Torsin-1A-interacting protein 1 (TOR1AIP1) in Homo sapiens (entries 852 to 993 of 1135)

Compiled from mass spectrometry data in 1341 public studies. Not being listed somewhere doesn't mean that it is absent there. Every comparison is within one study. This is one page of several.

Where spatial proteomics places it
- nucleus: NCI-H1975 cells, NCI-H2009 cells, liver, SGBS adipocytes, SGBS preadipocytes, iNeurons
- nucleus, including nucleolus: HCC827 cells, NCI-H322 cells, U251 cells

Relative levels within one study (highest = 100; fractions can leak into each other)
- ABC-1 cells 100, PC-3 cells 94, RERF-LC-KJ cells 25
- Kupffer cells 100, hepatic stellate cells 70, hepatocytes 43, liver sinusoidal endothelial cells 22
- RKO cells 100, HT-29 cells 89, induced pluripotent stem cells 50
- foreskin fibroblasts 100, embryoid bodies 54, embryonic stem cells 41
- OCI-AML2 cells 100, OCI-AML5 cells 79, MM6 cells 76, OCI-AML3 cells 73, down to RS4;11 cells 19
- SH-4 cells 100, RPMI-7951 cells 82, A375 cells 69, G-361 cells 67, down to SK-MEL-1 cells 36
- PF-382 cells 100, CCRF-CEM cells 97, MOLT-16 cells 95, MOLT-17 cells 81, down to 380 cells 15
- BE-13 cells 100, TALL-104 cells 90, COG-LL-355h cells 85, CCRF-HSB-2 cells 84, down to MN-60 cells 24
- SU.86.86 cells 100, TT cells 85, KYSE-270 cells 66, COR-L24 cells 19
- foreskin fibroblasts 100, 2102Ep cells 46, embryonic stem cells 40
- PNT2 cells membranes 100, SK-BR-3 cells membranes 64, Caco-2 cells membranes 25
- HFE cells 100, NUGC cells 76, MKN cells 50
- SK-N-AS cells 100, Jurkat cells 85, CAL-33 cells 77, HEK293T cells 49
- stromal vascular fraction 100, white adipose tissue 50, adipocytes 24
- PH5CH hepatocytes 100, Hep3B cells 99, SNU-387 cells 90, HLF cells 90, down to HuH-1 cells 36
- MCF7 cells 100, K562 cells 100, Jurkat cells 98, LPS141 cells 98, down to SK-MEL-147 cells 44
- AsPC-1 cells 100, MIA PaCa-2 cells 94, PANC-1 cells 89, SW1990 cells 86, down to HPAC cells 55
- PH5CH-LTm cells 100, PH5CM-LTb1 cells 92, PH5CH cells 84, Hep3B cells 83, down to HuH-1 cells 31
- KURAMOCHI cells 100, A2780 cells 96, IGROV1 cells 92, ES-2 cells 83, down to NIH:OVCAR-3 cells 36
- gastric tumor tissue 100, gastric tumor tissue immune cells 63, gastric tumor stroma 47
- fractions of neural stem cells: nucleus 100, whole 69, cytosol 44
- fractions of HEK293T cells: REEP5-positive ER membrane vesicles 100, microsomes 17, whole 6
- fractions of HEK293T cells: SEC61b-positive ER membrane vesicles 100, microsomes 22, whole 13
- fractions of MDA-MB-231 cells: motile vesicles 100, large extracellular vesicles 74, blebbisomes 61, small extracellular vesicles 3

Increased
- triple-negative breast tumor vs matched adjacent non-tumor tissue, in surgically resected breast tissue from patients with triple-negative breast cancer: 1.6x (n=9)
- 60 days of differentiation vs undifferentiated stem cells, in human neocortex-derived neuroepithelial stem cell cultures: 1.6x (n=3)
- 120 days of differentiation vs undifferentiated stem cells, in human neocortex-derived neuroepithelial stem cell cultures: 2.1x (n=2)
- embryoid body differentiation vs undifferentiated stem cells, in embryoid bodies differentiated from human HS980 embryonic stem cells vs human HS980 embryonic stem cells: 1.3x (n=3)
- HSV-1 infection 72 h vs 0 h, in human gingival fibroblasts cultured in vitro: 1.6x (n=3)
- Httex1 72Q vs Httex1 16Q, in urea-soluble insoluble fraction of human HEK293 cells transfected with huntingtin exon 1 constructs: 4.7x (n=3)
- MRPS27 knockout vs wild type, in human HEK293 cells: 1.5x (n=4)
- chronic heat stress 39 °C for 1 day vs 37 °C, wild type, in human HEK293T cells: 1.8x (n=3)
- chronic heat stress 39 °C for 4 days vs 37 °C, wild type, in human HEK293T cells: 1.6x (n=3)
- chronic heat stress 39 °C for 4 days vs 37 °C, Hsp90β knockout, in human HEK293T cells: 1.9x (n=3)
- day 12 of hepatogenic differentiation vs day 0 undifferentiated, in human induced pluripotent stem cells undergoing hepatogenic differentiation: 4.4x (n=4)
- day 20 of HC3X differentiation vs day 0 undifferentiated, in human induced pluripotent stem cells undergoing hepatogenic differentiation: 3.3x (n=4)
- simvastatin (25 µM, 48 h) vs vehicle control, in human HepG2 cells: quantified only in simvastatin (n=3, technical repeats)
- narciclasine (24 h) vs DMSO, in human HMC3 microglial cells: 1.6x (n=3)
- Torin2 (24 h) vs DMSO, in human HMC3 microglial cells: 1.5x (n=3)
- LYN knockout vs wild type, in secreted proteins in serum-free conditioned medium of human HS-5 bone marrow stromal cells: quantified only in LYN KO (n=3)
- 50 µM mitragynine (24 h) vs DMSO vehicle, in human HT-29 colorectal adenocarcinoma cells: 1.6x (n=5)
- induced hepatocytes vs iPSCs, both control, in induced hepatocytes differentiated from human iPSCs in culture vs human induced pluripotent stem cells: 1.6x (n=5)
- Crohn's disease vs healthy control, in intestinal biopsies (ileum or colon) from newly diagnosed, treatment-naive patients and healthy controls: 1.7x (n=67)
- JC polyomavirus infection (day 21) vs mock infection, in small extracellular vesicles from the supernatant of human iPSC-derived astrocytes: 2x (n=4)
- JC polyomavirus infection (day 28) vs mock infection, in small extracellular vesicles from the supernatant of human iPSC-derived astrocytes: 2.4x (n=4)
- iPSC-derived endothelial cells (day 21) vs undifferentiated iPSCs, in human iPSC-derived endothelial cells vs human induced pluripotent stem cells: 1.9x (n=3)
- day 17 of differentiation vs day 0, in human induced pluripotent stem cells differentiated into keratinocytes in culture: 2.2x (n=5)
- day 4 of differentiation vs day 0 iPSCs, in human Ff-I01 iPSCs differentiated into hepatocyte-like cells in 2D culture: 2.5x (n=2)
- day 7 of differentiation vs day 0 iPSCs, in human Ff-I01 iPSCs differentiated into hepatocyte-like cells in 2D culture: 3x (n=3)
- day 9 of differentiation vs day 0 iPSCs, in human Ff-I01 iPSCs differentiated into hepatocyte-like cells in 2D culture: 2.6x (n=3)
- day 11 of differentiation vs day 0 iPSCs, in human Ff-I01 iPSCs differentiated into hepatocyte-like cells in 2D culture: 3.3x (n=3); this study has 3 more such comparisons
- PMA vs untreated, in SNORD91A-inactivated cells, in human K562 cells with SNORD91A gene inactivated: 1.6x (n=4)
- polyomavirus BK nephropathy vs stable graft function control, in formalin-fixed paraffin-embedded kidney transplant biopsies from patients: quantified only in BK nephropathy (n=5, technical repeats)
- hepatocellular carcinoma tumor vs adjacent non-tumor tissue, in liver tissue from patients with hepatocellular carcinoma: 1.7x (n=124)
- hepatocellular carcinoma tumor vs matched adjacent non-tumor tissue, in liver tissue of hepatocellular carcinoma patients: 1.9x (n=8)
- lymphocyte-rich hepatocellular carcinoma vs adjacent normal tissue, in formalin-fixed paraffin-embedded liver tissue from patients with hepatocellular carcinoma: 1.7x (n=13)
- hepatocellular carcinoma tumor vs adjacent non-tumorous liver, in immune cell-depleted cell pellets (tumor, hepatocyte and stromal cells) from liver tissue of patients with hepatocellular carcinoma: 1.9x (n=29)
- apalutamide-resistant vs parental, in human LNCaP prostate cancer cells grown in 2D culture: 1.8x (n=3)
- compound T (48 h) vs DMSO, in human LNCaP cells: 1.8x (n=3)
- TGF-β1 (10 days) vs untreated, in human MCF10A cells: 1.3x (n=2)
- CPYPP (10 µM, 24 h) vs untreated, in human MDA-MB-435 cells: 1.5x (n=2)
- E14 (1 µM, 18 h) vs DMSO, in human MM.1S multiple myeloma cells: 1.6x (n=4)
- doxycycline-induced CDS2 knockout vs DMSO vehicle, in human OMM2.5 uveal melanoma cells expressing Cas9 with a doxycycline-inducible CDS2 sgRNA: 1.4x (n=3)
- 5 uM brequinar (7 days) vs DMSO, in human PaTu-8902 pancreatic cancer cells: 1.5x (n=3)
- 10 µM TBBPA vs DMSO (8 days), in in vitro differentiated human SGBS adipocytes: 2.1x (n=4)
- 10 µM TCBPA vs DMSO (8 days), in in vitro differentiated human SGBS adipocytes: 1.7x (n=4)
- retinoic acid (7 days) vs vehicle, in human SH-SY5Y neuroblastoma cells: 2.1x (n=3)
- retinoic acid then retinoic acid plus TPA in 10% FBS for 6 days vs undifferentiated, in human SH-SY5Y neuroblastoma cells: 1.5x (n=3)
- 2 days after wounding vs 1 day after wounding, in full-thickness skin biopsies from leg wounds of healthy older adults: 1.6x (n=14)
- FB23-2 (8 µM, 24 h) vs DMSO, in patient-derived SU-DIPGXIII diffuse midline glioma cells: 1.6x (n=3)
- PMA-differentiated M0 macrophages vs undifferentiated THP-1 monocytes, in PMA-differentiated human THP-1 macrophages vs human THP-1 cells: 1.7x (n=3)
- CPSF6 knockdown vs non-silencing control, both at 37 °C, in human U-2 OS osteosarcoma cells: 1.5x (n=4)

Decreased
- 22Rv1 prostate cancer cells vs benign RWPE-1 cells, both in MEM, in human 22Rv1 prostate cancer cells vs human RWPE-1 benign prostate epithelial cells: 1.7x (n=3)
- BRAF inhibitor-resistant vs sensitive A375 cells, in human A375 melanoma cells: 2.4x (n=3)
- EBV infection (2 days) vs uninfected, in primary B cells isolated from human peripheral blood and cultured: 1.8x (n=3)
- EBV infection (4 days) vs uninfected, in primary B cells isolated from human peripheral blood and cultured: 3.1x (n=3)
- EBV infection (7 days) vs uninfected, in primary B cells isolated from human peripheral blood and cultured: 3.2x (n=3)
- EBV infection (14 days) vs uninfected, in primary B cells isolated from human peripheral blood and cultured: 2.6x (n=3)
- EBV infection (28 days) vs uninfected, in primary B cells isolated from human peripheral blood and cultured: 2.5x (n=3)
- BT-549 triple-negative breast cancer cells vs non-tumorigenic MCF-10A cells, in human BT-549 breast cancer cells vs human MCF-10A breast epithelial cells: 1.7x (n=9)
- ERRα shRNA knockdown vs control shRNA, in human Caki-1 clear cell renal carcinoma cells: 1.8x (n=3)
- day 70 vs day 0 of differentiation, in human cerebral organoids derived from stem cells: 1.4x (n=4)
- day 120 vs day 0 of differentiation, in human cerebral organoids derived from stem cells: 1.4x (n=4)
- cortical organoids (IDMA medium) vs undifferentiated iPSCs, in 10-week cortical organoids differentiated from human induced pluripotent stem cells vs human induced pluripotent stem cells (UCLiOO017-A-1 line): 1.5x (n=3)
- cortical organoids (BrainPhys medium) vs undifferentiated iPSCs, in 10-week cortical organoids differentiated from human induced pluripotent stem cells vs human induced pluripotent stem cells (UCLiOO017-A-1 line): 1.8x (n=3)
- rosiglitazone vs solvent control, in adipocytes differentiated in culture from stromal vascular fraction cells of human subcutaneous adipose tissue: 1.6x (n=7)
- 9 days of differentiation vs undifferentiated iPSCs, in human iPSC-derived NGN2-induced glial-free excitatory neurons (igNeurons) differentiated from iPSCs: 1.6x (n=3)
- day 40 neurons vs undifferentiated iPSCs, in human iPSC-derived NGN2-induced glial-free excitatory neurons (igNeurons) differentiated from iPSCs: 3.5x (n=3)
- iPSC 201B7 vs parental dermal fibroblasts, in human induced pluripotent stem cells 201B7 vs human dermal fibroblasts HDF1388 in culture: 1.8x (n=3)
- day 60 vs day 5 of maturation, cTnC D65A mutant, in human iPSC-derived cardiomyocytes: 3.3x (n=3)
- day 28 of neuronal differentiation vs undifferentiated iPSCs, in human KOLF2.1J iPSCs differentiated into neurons in culture: 1.7x (n=5)
- RNF19B activation vs non-targeting control, both after CTL019 CAR-T cells, in human JeKo-1 mantle cell lymphoma cells with CRISPR activation: 1.6x (n=3)
- MYLIP knockdown vs non-targeting control, in lysosomes isolated by Lyso-IP from human K562 CRISPRi cells (total lysosomal extract): 1.4x (n=3)
- day 34 vs day 22 of differentiation, in kidney organoids differentiated from human induced pluripotent stem cells: 1.8x (n=3)
- hepatocellular carcinoma vs intrahepatic cholangiocarcinoma on normal liver, in fresh-frozen tumour tissue from patients with liver or bile duct cancers: 2.3x (n=6)
- LNCaP prostate cancer cells vs benign RWPE-1 cells, both in MEM, in human LNCaP prostate cancer cells vs human RWPE-1 benign prostate epithelial cells: 2.4x (n=3)
- CL1-5 cell line vs CL1-0 cell line, in membrane proteins from human lung adenocarcinoma cell lines: 1.7x (n=3)
- M2 macrophages vs monocytes, in monocyte-derived myeloid cells from healthy human blood donors vs monocytes from healthy human blood donors: 1.8x (n=3)
- miR-200c knockout vs wild type, both treated with 5 µM doxorubicin for 6 h, in human MCF7 breast cancer cells: 1.6x (n=3)
- baicalein vs control, both stimulated with TGF-β1, in human MRC-5 lung fibroblast cells: 1.9x (n=3)
- day 21 neural stem cells vs day 0 iPSCs, in 3D neural stem cell spheroids derived from human SBAD2 iPSCs by neural induction vs human SBAD2 induced pluripotent stem cells: 1.5x (n=5)
- PC3 prostate cancer cells vs benign RWPE-1 cells, both in MEM, in human PC3 prostate cancer cells vs human RWPE-1 benign prostate epithelial cells: 2.3x (n=3)
- elexacaftor/tezacaftor/ivacaftor therapy (3 months) vs before therapy, in cystic fibrosis, in sputum of adults and adolescents: 1.7x (n=33)
- ELX/TEZ/IVA treatment vs baseline before treatment, in sputum of people with cystic fibrosis: 1.5x (n=23)
- postoperative leakage vs no leakage, day 1 after surgery, in postoperative abdominal drain fluid from patients after pancreatic surgery: 1.5x (n=14)

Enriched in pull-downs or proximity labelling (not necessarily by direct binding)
- CAR-BirA BioID vs control construct, in streptavidin pull-downs from human 16HBE bronchial epithelial cells: quantified only in CAR-BirA (n=4)
- calnexin-HA pull-down vs untagged-cell pull-down, mock-infected, in anti-HA pull-downs of ER-enriched post-mitochondrial fractions from human A549 cells: 4.5x (n=6)
- CD9-TurboID vs cytosolic TurboID, 30 min biotin, in streptavidin pull-downs of biotinylated proteins from CD9-knockout human A549 lung epithelial cells: 5.7x (n=3)
- CD9-TurboID vs cytosolic TurboID, 60 min biotin, in streptavidin pull-downs of biotinylated proteins from CD9-knockout human A549 lung epithelial cells: 5.1x (n=3)
- CD9-TurboID vs cytosolic TurboID, 240 min biotin, in streptavidin pull-downs of biotinylated proteins from CD9-knockout human A549 lung epithelial cells: 4x (n=3)
- full-length MKLP2-GFP pull-down vs GFP alone, in GFP pull-downs from human cells: quantified only in MKLP2 full-length (n=3)
- TurboID-KCNK3 pull-down vs YFP or empty-vector control, in streptavidin pull-downs of biotinylated proteins from human cells expressing TurboID constructs: 5.6x (n=4)
- APEX-KCNK3 pull-down vs YFP or empty-vector control, in streptavidin pull-downs of biotinylated proteins from human cells expressing APEX constructs: 6.4x (n=3)
- 1 µM EdU vs no EdU, in EdU-labelled chromatin pull-downs from human cultured cells: quantified only in 1 µM EdU (n=3)
- 50 µM EdU vs no EdU, in EdU-labelled chromatin pull-downs from human cultured cells: quantified only in 50 µM EdU (n=3)
- TXNDC15-GFP pull-down vs control IP, in GFP pull-downs from human cultured epithelial cells: 19x (n=2)
- ADAR1 p150 EAA mutant bait vs GFP control bait, no interferon, in tagged-bait pull-downs from human Flp-In T-REx 293 cells: 2.7x (n=3)
- V5-MOSPD2 pull-down vs untagged control pull-down, in anti-V5 nanobody pull-downs from Toxoplasma gondii ME49-infected human foreskin fibroblasts: quantified only in V5-MOSPD2 bait (n=2)
- wild-type iRhom2-3xHA pull-down vs GFP control, in anti-HA immunoprecipitates from human HEK293 cells stably expressing GFP or HA-tagged mouse iRhom2: quantified only in wild-type iRhom2 (n=3)
- TurboID-CFTR WT pull-down vs non-transfected cells, in streptavidin pull-downs of biotinylated proteins from human HEK293 cells: 4.8x (n=4)
- MIA40-Strep pull-down vs mock control pull-down, in Strep pull-downs from human HEK Flp-In T-REx cells expressing MIA40-Strep vs Strep pull-downs from human HEK Flp-In T-REx cells expressing no bait (mock): quantified only in MIA40-Strep (n=8)
- APEX2-SEC12 vs APEX2 alone, in parental cells, in human 293T cells expressing APEX2 alone or APEX2-tagged ER exit site components: quantified only in PAR SEC12 (n=4)
- APEX2-SEC12 vs APEX2 alone, in TECPR2 mutant cells, in human 293T cells expressing APEX2 alone or APEX2-tagged ER exit site components: quantified only in MUT SEC12 (n=4)
- nucleosome pull-down vs empty beads, in streptavidin-bead pull-downs from human HEK293T cell lysate: quantified only in nucleosome (n=3)
- GPER1-APEX2 proximity labelling vs APEX2-NES control, in streptavidin pull-downs of biotinylated proteins from human HEK293T cells transiently expressing APEX2 fusion proteins: 2.5x (n=3)
- NS4B-APEX2 induced with doxycycline vs mock, in neutravidin pull-downs of biotinylated proteins from human Flp-In T-REx HEK293T cells with inducible NS4B-APEX2: 2.1x (n=3)
- AIFM1-HA pull-down vs mock, in anti-HA pull-downs from human HEK293T AIFM1 knockout cells: quantified only in AIFM1-HA (n=4)
- E6AP-Ub conjugate pull-down vs empty beads, in Strep-Tactin XT pull-downs from human HEK293T cell lysate: quantified only in E6AP-Ub bait (n=3)
- E6AP-Ub conjugate pull-down vs ubiquitin bait pull-down, in Strep-Tactin XT pull-downs from human HEK293T cell lysate: quantified only in E6AP-Ub bait (n=3)
- EMC1-myc (Bpa variants) pull-down vs empty vector control, in anti-myc pull-downs from human HEK293T cells: 4.8x (n=4)
- APEX2-lamin A fusion vs free APEX2, in streptavidin pull-downs of biotinylated proteins from live human HEK293T cells expressing APEX2 constructs: 9.4x (n=4)
- SunTag-lamin A vs untagged lamin A, in streptavidin pull-downs from methanol-fixed human HEK293T cells expressing lamin A, labelled in trans with scFv-APEX2: 2x (n=4)
- TurboID-TMEM120A vs TurboID-NES, in streptavidin pull-downs from ER membrane fractions of human HEK293T cells treated with oleic acid: 8.4x (n=3)
- IRE1α-TurboID vs V5-TurboID control, both with DMSO, in streptavidin pull-downs of biotinylated proteins from human HMC-1.2 mast cell leukemia cells expressing IRE1α-TurboID vs streptavidin pull-downs of biotinylated proteins from human HMC-1.2 mast cell leukemia cells expressing V5-TurboID: 110x (n=3)
- IRE1α-TurboID vs V5-TurboID control, both with tunicamycin, in streptavidin pull-downs of biotinylated proteins from human HMC-1.2 mast cell leukemia cells expressing IRE1α-TurboID vs streptavidin pull-downs of biotinylated proteins from human HMC-1.2 mast cell leukemia cells expressing V5-TurboID: 59x (n=3)
- IRE1β-TurboID vs V5-TurboID control, both with DMSO, in streptavidin pull-downs of biotinylated proteins from human HMC-1.2 mast cell leukemia cells expressing IRE1β-TurboID vs streptavidin pull-downs of biotinylated proteins from human HMC-1.2 mast cell leukemia cells expressing V5-TurboID: 35x (n=3)
- IRE1β-TurboID vs V5-TurboID control, both with tunicamycin, in streptavidin pull-downs of biotinylated proteins from human HMC-1.2 mast cell leukemia cells expressing IRE1β-TurboID vs streptavidin pull-downs of biotinylated proteins from human HMC-1.2 mast cell leukemia cells expressing V5-TurboID: 18x (n=3)
- APH1A-miniTurbo pull-down vs GFP-miniTurbo, both DMSO, in streptavidin pull-downs of miniTurbo proximity labelling in human KBM7 cells: 5.4x (n=3)
- MCAM-BirA*-HA pull-down vs Lyn11-BirA*-HA pull-down, in BioID streptavidin pull-downs from human melanoma cells: 2.8x (n=3)
- BirA*-KRasG12V pull-down vs BirA* alone, cells on plastic dishes, in streptavidin pull-downs from a human pancreatic cell line (KP4, Suit-2 or h6c7) expressing BirA* constructs: 3.6x (n=3)